# Rattus norvegicus Cwf19l1 CWF19-like protein 1

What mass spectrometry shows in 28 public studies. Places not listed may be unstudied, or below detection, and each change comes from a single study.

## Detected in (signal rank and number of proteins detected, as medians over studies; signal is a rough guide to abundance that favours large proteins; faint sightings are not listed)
- heart primordium  #1400 of 7200 (1 study)
- primitive heart tube  #1600 of 7100 (1 study)
- INS-1E cells  #2000 of 10000 (1 study)
- spermatocytes  #1400 of 4300 (1 study)
- thymus  #1400 of 3800 (1 study)
- astrocytes  #1400 of 3700 (1 study)
- spermatids  #1600 of 4200 (1 study)
- PC12 cells  #1700 of 3900 (1 study)
- submandibular gland  #1800 of 4700 (1 study)
- INS-1 cells  #1900 of 5000 (1 study)
- Sertoli cells  #1900 of 4400 (1 study)
- cultured neuronal cells  #2300 of 6300 (1 study)
- R28 cells  #1900 of 4200 (1 study)
- ovary  #1500 of 2400 (1 study)
- cardiomyocytes  #2200 of 5500 (1 study)
- NR8383 cells  #2600 of 6000 (1 study)
- kidney  #3200 of 7600 (2 studies, 3000 to 3200)
- liver  #2700 of 5200 (2 studies, 1300 to 4100)
- testis  #2800 of 5600 (1 study)
- RCS cells  #2200 of 3400 (1 study)
- neurointermediate lobe of pituitary  #3600 of 7400 (2 studies, 3200 to 4000)
- bone marrow mesenchymal stromal cells  #3600 of 7300 (1 study)
- frontal cortex  #3700 of 6700 (1 study)
- spinal cord  #4000 of 7100 (1 study)
- cerebellar white matter  #3300 of 4900 (1 study)
- right ventricle  #3600 of 5300 (1 study)
- right atrium  #3700 of 5700 (1 study)
- left atrium  #3800 of 5600 (1 study)
- kidney tubules  #4000 of 5900 (1 study)
- hippocampus  #5000 of 8500 (2 studies, 4600 to 5400)

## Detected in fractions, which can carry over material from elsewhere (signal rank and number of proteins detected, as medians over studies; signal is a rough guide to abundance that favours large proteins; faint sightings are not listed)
- INS-1E cells, cytoplasm  #1500 of 6800 (1 study)
- INS-1E cells, membranes  #2000 of 9300 (1 study)

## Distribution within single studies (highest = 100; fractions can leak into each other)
- fractions of INS-1E cells: cytoplasm 100, whole 60, membranes 55, nucleus 23

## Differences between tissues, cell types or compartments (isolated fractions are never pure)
- Rattus norvegicus INS-1E cells; nucleus vs total lysate: 2.7-fold lower (n=3)
- Rattus norvegicus; testis vs kidney: 2.3-fold higher (n=4)